**Ubiquinol oxidase (Aox2) in Vitis vinifera**

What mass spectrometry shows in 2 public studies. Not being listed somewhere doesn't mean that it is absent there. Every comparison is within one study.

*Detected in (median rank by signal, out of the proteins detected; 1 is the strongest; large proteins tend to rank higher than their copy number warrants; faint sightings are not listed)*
* berry skin (Vitis vinifera with Vitis labrusca)	#480 of 820 (1 study)
* berry skin	#630 of 1000 (1 study)
* berry skin (Vitis vinifera with Vitis berlandieri with Vitis riparia)	#680 of 1000 (1 study)
* leaf (Vitis vinifera with Grapevine red blotch virus)	#1400 of 2400 (1 study)
* leaf	#1500 of 2300 (1 study)
* leaf petiole (Vitis vinifera with Grapevine red blotch virus)	#2200 of 4000 (1 study)
* leaf petiole	#2300 of 3900 (1 study)